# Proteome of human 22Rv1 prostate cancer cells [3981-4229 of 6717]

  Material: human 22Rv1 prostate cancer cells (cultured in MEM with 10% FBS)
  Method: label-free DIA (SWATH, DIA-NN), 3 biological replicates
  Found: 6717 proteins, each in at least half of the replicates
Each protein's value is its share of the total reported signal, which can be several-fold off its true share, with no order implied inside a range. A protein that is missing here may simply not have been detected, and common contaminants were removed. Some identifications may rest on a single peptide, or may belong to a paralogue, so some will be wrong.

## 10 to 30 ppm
ABR (Active breakpoint cluster region-related protein) [Q12979]; ABT1 (Activator of basal transcription 1) [Q9ULW3]; ACE (Angiotensin-converting enzyme) [P12821]; ACYP2 (Acylphosphatase-2) [P14621]; ADAM10 (Disintegrin and metalloproteinase domain-containing protein 10) [O14672]; ADO (2-aminoethanethiol dioxygenase) [Q96SZ5]; ADSS1 (Adenylosuccinate synthetase isozyme 1) [Q8N142]; AFMID (Kynurenine formamidase) [Q63HM1]; AGA (N(4)-(beta-N-acetylglucosaminyl)-L-asparaginase) [P20933]; ALDH1A1 (Aldehyde dehydrogenase 1A1) [P00352]; ALG12 (Dol-P-Man:Man(7)GlcNAc(2)-PP-Dol alpha-1,6-mannosyltransferase) [Q9BV10]; ALG9 (Alpha-1,2-mannosyltransferase ALG9) [Q9H6U8].
ALKBH4 (Alpha-ketoglutarate-dependent dioxygenase alkB homolog 4) [Q9NXW9]; ALKBH5 (RNA demethylase ALKBH5) [Q6P6C2]; ALKBH6 (Probable RNA/DNA demethylase ALKBH6) [Q3KRA9]; ANAPC5 (Anaphase-promoting complex subunit 5) [Q9UJX4]; ANKLE2 (Ankyrin repeat and LEM domain-containing protein 2) [Q86XL3]; APLF (Aprataxin and PNK-like factor) [Q8IW19]; ARHGAP5 (Rho GTPase-activating protein 5) [Q13017]; ARHGEF1 (Rho guanine nucleotide exchange factor 1) [Q92888]; ATAD2 (ATPase family AAA domain-containing protein 2) [Q6PL18]; ATP6V0A2 (V-type proton ATPase 116 kDa subunit a 2) [Q9Y487]; AUP1 (Lipid droplet-regulating VLDL assembly factor AUP1) [Q9Y679]; BAZ1B (Tyrosine-protein kinase BAZ1B) [Q9UIG0].
BCL2L1 (Bcl-2-like protein 1) [Q07817]; BORCS6 (BLOC-1-related complex subunit 6) [Q96GS4]; BRD2 (Bromodomain-containing protein 2) [P25440]; BRD7 (Bromodomain-containing protein 7) [Q9NPI1]; BSDC1 (BSD domain-containing protein 1) [Q9NW68]; BUB1B (Mitotic checkpoint serine/threonine-protein kinase BUB1 beta) [O60566]; CAMK1 (Calcium/calmodulin-dependent protein kinase type 1) [Q14012]; CANT1 (Soluble calcium-activated nucleotidase 1) [Q8WVQ1]; CAP2 (Adenylyl cyclase-associated protein 2) [P40123]; CAPN2 (Calpain-2 catalytic subunit) [P17655]; CASTOR2 (Cytosolic arginine sensor for mTORC1 subunit 2) [A6NHX0]; CAVIN1 (Caveolae-associated protein 1) [Q6NZI2].
CBL (E3 ubiquitin-protein ligase CBL) [P22681]; CBX1 (Chromobox protein homolog 1) [P83916]; CCNL1 (Cyclin-L1) [Q9UK58]; CDC40 (Pre-mRNA-processing factor 17) [O60508]; CDC42BPB (Serine/threonine-protein kinase MRCK beta) [Q9Y5S2]; CDK5RAP1 (Mitochondrial tRNA methylthiotransferase CDK5RAP1) [Q96SZ6]; CDKAL1 (Threonylcarbamoyladenosine tRNA methylthiotransferase) [Q5VV42]; CDS1 (Phosphatidate cytidylyltransferase 1) [Q92903]; CDS2 (Phosphatidate cytidylyltransferase 2) [O95674]; CETN2 (Centrin-2) [P41208]; CHMP7 (Charged multivesicular body protein 7) [Q8WUX9]; CHST14 (Carbohydrate sulfotransferase 14) [Q8NCH0].
CHUK (Inhibitor of nuclear factor kappa-B kinase subunit alpha) [O15111]; CHURC1 (Protein Churchill) [Q8WUH1]; CLASP2 (CLIP-associating protein 2) [O75122]; CLCN3 (H(+)/Cl(-) exchange transporter 3) [P51790]; CNOT11 (CCR4-NOT transcription complex subunit 11) [Q9UKZ1]; COG3 (Conserved oligomeric Golgi complex subunit 3) [Q96JB2]; COX14 (Cytochrome c oxidase assembly protein COX14) [Q96I36]; COX16 (Cytochrome c oxidase assembly protein COX16 homolog, mitochondrial) [Q9P0S2]; COX18 (Cytochrome c oxidase assembly protein COX18, mitochondrial) [Q8N8Q8]; CRYL1 (Lambda-crystallin homolog) [Q9Y2S2]; CTSF (Cathepsin F) [Q9UBX1]; CUEDC2 (CUE domain-containing protein 2) [Q9H467].
CYB561D2 (Transmembrane reductase CYB561D2) [O14569]; CYP20A1 (Cytochrome P450 20A1) [Q6UW02]; CYP2U1 (Cytochrome P450 2U1) [Q7Z449]; DAG1 (Dystroglycan 1) [Q14118]; DCAF6 (DDB1- and CUL4-associated factor 6) [Q58WW2]; DDX18 (ATP-dependent RNA helicase DDX18) [Q9NVP1]; DHRS1 (Dehydrogenase/reductase SDR family member 1) [Q96LJ7]; DHRS11 (Dehydrogenase/reductase SDR family member 11) [Q6UWP2]; DHX38 (Pre-mRNA-splicing factor ATP-dependent RNA helicase PRP16) [Q92620]; DIPK2A (Divergent protein kinase domain 2A) [Q8NDZ4]; DLGAP4 (Disks large-associated protein 4) [Q9Y2H0]; DNLZ (DNL-type zinc finger protein) [Q5SXM8].
DPF2 (Zinc finger protein ubi-d4) [Q92785]; DPYSL5 (Dihydropyrimidinase-related protein 5) [Q9BPU6]; DUS1L (tRNA-dihydrouridine(16/17) synthase [NAD(P)(+)]-like) [Q6P1R4]; EEF2K (Eukaryotic elongation factor 2 kinase) [O00418]; EIF2AK4 (eIF-2-alpha kinase GCN2) [Q9P2K8]; EIF2D (Eukaryotic translation initiation factor 2D) [P41214]; ELOVL5 (Very long chain fatty acid elongase 5) [Q9NYP7]; ELP5 (Elongator complex protein 5) [Q8TE02]; EPN1 (Epsin-1) [Q9Y6I3]; ERAP1 (Endoplasmic reticulum aminopeptidase 1) [Q9NZ08]; ERCC5 (DNA excision repair protein ERCC-5) [P28715]; FAM120C (Constitutive coactivator of PPAR-gamma-like protein 2) [Q9NX05].
FAM177A1 (Protein FAM177A1) [Q8N128]; FARS2 (Phenylalanine--tRNA ligase, mitochondrial) [O95363]; FKBP15 (FK506-binding protein 15) [Q5T1M5]; FNBP4 (Formin-binding protein 4) [Q8N3X1]; FUNDC2 (FUN14 domain-containing protein 2) [Q9BWH2]; GALM (Galactose mutarotase) [Q96C23]; GCSH (Glycine cleavage system H protein, mitochondrial) [P23434]; GLRX2 (Glutaredoxin-2, mitochondrial) [Q9NS18]; GMPR (GMP reductase 1) [P36959]; GPCPD1 (Glycerophosphocholine phosphodiesterase GPCPD1) [Q9NPB8]; GRHL2 (Grainyhead-like protein 2 homolog) [Q6ISB3]; GRN (Progranulin) [P28799].
HDAC3 (Histone deacetylase 3) [O15379]; HID1 (Protein HID1) [Q8IV36]; HPF1 (Histone PARylation factor 1) [Q9NWY4]; HUS1 (Checkpoint protein HUS1) [O60921]; IFT25 (Intraflagellar transport protein 25 homolog) [Q9Y547]; IGBP1 (Immunoglobulin-binding protein 1) [P78318]; INTS7 (Integrator complex subunit 7) [Q9NVH2]; IQGAP3 (Ras GTPase-activating-like protein IQGAP3) [Q86VI3]; IREB2 (Iron-responsive element-binding protein 2) [P48200]; IRF2BP2 (Interferon regulatory factor 2-binding protein 2) [Q7Z5L9]; ITCH (E3 ubiquitin-protein ligase Itchy homolog) [Q96J02]; IVNS1ABP (Influenza virus NS1A-binding protein) [Q9Y6Y0].
KBTBD6 (Kelch repeat and BTB domain-containing protein 6) [Q86V97]; KCT2 (Keratinocyte-associated transmembrane protein 2) [Q8NC54]; KIAA0319L (Dyslexia-associated protein KIAA0319-like protein) [Q8IZA0]; KIF22 (Kinesin-like protein KIF22) [Q14807]; KIF4A (Chromosome-associated kinesin KIF4A) [O95239]; KIF5C (Kinesin heavy chain isoform 5C) [O60282]; KLC3 (Kinesin light chain 3) [Q6P597]; KPNA1 (Importin subunit alpha-5) [P52294]; KRI1 (Protein KRI1 homolog) [Q8N9T8]; KRTCAP2 (Dolichyl-diphosphooligosaccharide--protein glycosyltransferase subunit KCP2) [Q8N6L1]; LANCL2 (LanC-like protein 2) [Q9NS86]; LLGL1 (Lethal(2) giant larvae protein homolog 1) [Q15334].
LRRC20 (Leucine-rich repeat-containing protein 20) [Q8TCA0]; LRRFIP2 (Leucine-rich repeat flightless-interacting protein 2) [Q9Y608]; LYSMD2 (LysM and putative peptidoglycan-binding domain-containing protein 2) [Q8IV50]; MANEA (Glycoprotein endo-alpha-1,2-mannosidase) [Q5SRI9]; MAVS (Mitochondrial antiviral-signaling protein) [Q7Z434]; MBD2 (Methyl-CpG-binding domain protein 2) [Q9UBB5]; MCL1 (Induced myeloid leukemia cell differentiation protein Mcl-1) [Q07820]; MED1 (Mediator of RNA polymerase II transcription subunit 1) [Q15648]; MED20 (Mediator of RNA polymerase II transcription subunit 20) [Q9H944]; METTL17 (Ribosome assembly protein METTL17, mitochondrial) [Q9H7H0]; MFN1 (Mitofusin-1) [Q8IWA4]; MIOS (GATOR2 complex protein MIOS) [Q9NXC5].
MLLT1 (Protein ENL) [Q03111]; MLPH (Melanophilin) [Q9BV36]; MON1B (Vacuolar fusion protein MON1 homolog B) [Q7L1V2]; MPZL1 (Myelin protein zero-like protein 1) [O95297]; MRM1 (rRNA methyltransferase 1, mitochondrial) [Q6IN84]; MRPL32 (Large ribosomal subunit protein bL32m) [Q9BYC8]; MRTFB (Myocardin-related transcription factor B) [Q9ULH7]; MSH2 (DNA mismatch repair protein Msh2) [P43246]; MTCL2 (Microtubule cross-linking factor 2) [O94964]; MTERF3 (Transcription termination factor 3, mitochondrial) [Q96E29]; MYO9B (Unconventional myosin-IXb) [Q13459]; NAT14 (Probable N-acetyltransferase 14) [Q8WUY8].
NCBP3 (Nuclear cap-binding protein subunit 3) [Q53F19]; NCDN (Neurochondrin) [Q9UBB6]; NECTIN2 (Nectin-2) [Q92692]; NEDD1 (Protein NEDD1) [Q8NHV4]; NFATC2IP (NFATC2-interacting protein) [Q8NCF5]; NFKB1 (Nuclear factor NF-kappa-B p105 subunit) [P19838]; NOA1 (Nitric oxide-associated protein 1) [Q8NC60]; NOSIP (Nitric oxide synthase-interacting protein) [Q9Y314]; NUDT14 (Uridine diphosphate glucose pyrophosphatase NUDT14) [O95848]; NUFIP2 (FMR1-interacting protein NUFIP2) [Q7Z417]; NUP35 (Nucleoporin NUP35) [Q8NFH5]; NVL (Nuclear valosin-containing protein-like) [O15381].
PDCD2L (Programmed cell death protein 2-like) [Q9BRP1]; PDK2 ([Pyruvate dehydrogenase (acetyl-transferring)] kinase isozyme 2, mitochondrial) [Q15119]; PDP1 ([Pyruvate dehydrogenase [acetyl-transferring]]-phosphatase 1, mitochondrial) [Q9P0J1]; PEX10 (Peroxisome biogenesis factor 10) [O60683]; PEX6 (Peroxisomal ATPase PEX6) [Q13608]; PFDN5 (Prefoldin subunit 5) [Q99471]; PIP4P1 (Type 1 phosphatidylinositol 4,5-bisphosphate 4-phosphatase) [Q86T03]; PLCB4 (1-phosphatidylinositol 4,5-bisphosphate phosphodiesterase beta-4) [Q15147]; PM20D2 (Xaa-Arg dipeptidase) [Q8IYS1]; POLR1B (DNA-directed RNA polymerase I subunit RPA2) [Q9H9Y6]; POLR3D (DNA-directed RNA polymerase III subunit RPC4) [P05423]; POMGNT2 (Protein O-linked-mannose beta-1,4-N-acetylglucosaminyltransferase 2) [Q8NAT1].
POP7 (Ribonuclease P protein subunit p20) [O75817]; PPCDC (Phosphopantothenoylcysteine decarboxylase) [Q96CD2]; PPP4R3B (Serine/threonine-protein phosphatase 4 regulatory subunit 3B) [Q5MIZ7]; PRKCI (Protein kinase C iota type) [P41743]; PRKD1 (Serine/threonine-protein kinase D1) [Q15139]; PRMT6 (Protein arginine N-methyltransferase 6) [Q96LA8]; PTS (6-pyruvoyl tetrahydrobiopterin synthase) [Q03393]; QRSL1 (Glutamyl-tRNA(Gln) amidotransferase subunit A, mitochondrial) [Q9H0R6]; R3HCC1 (R3H and coiled-coil domain-containing protein 1) [Q9Y3T6]; RAB11FIP1 (Rab11 family-interacting protein 1) [Q6WKZ4]; RAB23 (Ras-related protein Rab-23) [Q9ULC3]; RAB24 (Ras-related protein Rab-24) [Q969Q5].
RAB25 (Ras-related protein Rab-25) [P57735]; RAB27A (Ras-related protein Rab-27A) [P51159]; RABGAP1 (Rab GTPase-activating protein 1) [Q9Y3P9]; RAI14 (Ankycorbin) [Q9P0K7]; RBM5 (RNA-binding protein 5) [P52756]; REEP6 (Receptor expression-enhancing protein 6) [Q96HR9]; REXO4 (RNA exonuclease 4) [Q9GZR2]; RFX1 (MHC class II regulatory factor RFX1) [P22670]; RNF123 (E3 ubiquitin-protein ligase RNF123) [Q5XPI4]; RNF214 (RING finger protein 214) [Q8ND24]; RPP40 (Ribonuclease P protein subunit p40) [O75818]; RPS6KB2 (Ribosomal protein S6 kinase beta-2) [Q9UBS0].
RRP36 (Ribosomal RNA processing protein 36 homolog) [Q96EU6]; S100A10 (Protein S100-A10) [P60903]; SCAF1 (Splicing factor, arginine/serine-rich 19) [Q9H7N4]; SCYL2 (SCY1-like protein 2) [Q6P3W7]; SEC24D (Protein transport protein Sec24D) [O94855]; SIAE (Sialate O-acetylesterase) [Q9HAT2]; SIRT3 (NAD-dependent protein deacetylase sirtuin-3, mitochondrial) [Q9NTG7]; SLC16A7 (Monocarboxylate transporter 2) [O60669]; SLC17A5 (Sialin) [Q9NRA2]; SLC25A25 (Mitochondrial adenyl nucleotide antiporter SLC25A25) [Q6KCM7]; SLC31A1 (High affinity copper uptake protein 1) [O15431]; SLC35B1 (Solute carrier family 35 member B1) [P78383].
SLC37A4 (Glucose-6-phosphate exchanger SLC37A4) [O43826]; SLC7A6 (Y+L amino acid transporter 2) [Q92536]; SMARCD1 (SWI/SNF-related matrix-associated actin-dependent regulator of chromatin subfamily D member 1) [Q96GM5]; SMG5 (Nonsense-mediated mRNA decay factor SMG5) [Q9UPR3]; SMIM12 (Small integral membrane protein 12) [Q96EX1]; SNX4 (Sorting nexin-4) [O95219]; SPDL1 (Protein Spindly) [Q96EA4]; SPNS1 (Protein spinster homolog 1) [Q9H2V7]; SQLE (Squalene monooxygenase) [Q14534]; SREK1 (Splicing regulatory glutamine/lysine-rich protein 1) [Q8WXA9]; STK11IP (Serine/threonine-protein kinase 11-interacting protein) [Q8N1F8]; TBXAS1 (Thromboxane-A synthase) [P24557].
TCEA3 (Transcription elongation factor A protein 3) [O75764]; TDRKH (Tudor and KH domain-containing protein) [Q9Y2W6]; TFB1M (Dimethyladenosine transferase 1, mitochondrial) [Q8WVM0]; TMEM167B (Protein kish-B) [Q9NRX6]; TMEM9 (Proton-transporting V-type ATPase complex assembly regulator TMEM9) [Q9P0T7]; TMX4 (Thioredoxin-related transmembrane protein 4) [Q9H1E5]; TOMM40L (Mitochondrial import receptor subunit TOM40B) [Q969M1]; TOP3A (DNA topoisomerase 3-alpha) [Q13472]; TP53BP1 (TP53-binding protein 1) [Q12888]; TPD52L1 (Tumor protein D53) [Q16890]; TRAPPC2/TRAPPC2B (Trafficking protein particle complex subunit 2) [P0DI81]; TRMU (Mitochondrial tRNA-specific 2-thiouridylase 1) [O75648].
TSPAN13/TSPAN31 (Tetraspanin-13) [O95857]; TTC27 (Tetratricopeptide repeat protein 27) [Q6P3X3]; TTC5 (Tetratricopeptide repeat protein 5) [Q8N0Z6]; TTI1 (TELO2-interacting protein 1 homolog) [O43156]; TTI2 (TELO2-interacting protein 2) [Q6NXR4]; TXNL4B (Thioredoxin-like protein 4B) [Q9NX01]; UBE2F (NEDD8-conjugating enzyme UBE2F) [Q969M7]; UCK1 (Uridine-cytidine kinase 1) [Q9HA47]; UFSP2 (Ufm1-specific protease 2) [Q9NUQ7]; USP16 (Ubiquitin carboxyl-terminal hydrolase 16) [Q9Y5T5]; USP48 (Ubiquitin carboxyl-terminal hydrolase 48) [Q86UV5]; UTP3 (Something about silencing protein 10) [Q9NQZ2].
UTP6 (U3 small nucleolar RNA-associated protein 6 homolog) [Q9NYH9]; VAV2 (Guanine nucleotide exchange factor VAV2) [P52735]; VGF (Neurosecretory protein VGF) [O15240]; VPS28 (Vacuolar protein sorting-associated protein 28 homolog) [Q9UK41]; WDR3 (WD repeat-containing protein 3) [Q9UNX4]; WDR6 (tRNA (34-2'-O)-methyltransferase regulator WDR6) [Q9NNW5]; WDR91 (WD repeat-containing protein 91) [A4D1P6]; XXYLT1 (Xyloside xylosyltransferase 1) [Q8NBI6]; ZNF217 (Zinc finger protein 217) [O75362].